**NT5C3A – 5'-nucleotidase, Sus scrofa**

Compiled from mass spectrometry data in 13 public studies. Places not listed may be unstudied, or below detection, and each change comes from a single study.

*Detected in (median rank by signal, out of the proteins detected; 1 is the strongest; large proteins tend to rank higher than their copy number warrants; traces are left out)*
* skeletal muscle [#1000 of 3000 (1 study)]
* peripheral blood mononuclear cells [#1100 of 2800 (1 study)]
* fermented sausage (Sus scrofa with Lactococcus lactis) [#960 of 1900 (1 study)]
* jejunum [#900 of 1300 (1 study)]
* longissimus dorsi muscle [#2000 of 5100 (1 study)]
* liver [#2300 of 5600 (1 study)]
* duodenum [#1900 of 3500 (1 study)]
* stomach pylorus [#1800 of 3000 (1 study)]
* ileum [#2000 of 3300 (1 study)]
* jejunum [#2100 of 3500 (1 study)]
* heart left ventricle [#2200 of 3500 (1 study)]
* pancreas [#3300 of 6900 (1 study)]
* pancreatic ductal organoids [#4200 of 8300 (1 study)]
* endometrium [#3300 of 5100 (1 study)]
* caudate nucleus [#3400 of 5100 (1 study)]
* lung [#4000 of 6100 (1 study)]

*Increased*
* 6 months vs 0 months old, large-body Lijiang pigs [longissimus dorsi muscle of large-body Lijiang pigs]: 2.2x (n=3)
* 6 months vs 0 months old, small-body Lijiang pigs [longissimus dorsi muscle of small-body Lijiang pigs]: 1.5x (n=3)

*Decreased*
* Duchenne muscular dystrophy model (DMD exon 52 deletion) vs wild type [skeletal muscle (tibialis cranialis) of 3.5-month-old pigs]: 1.9x (n=3)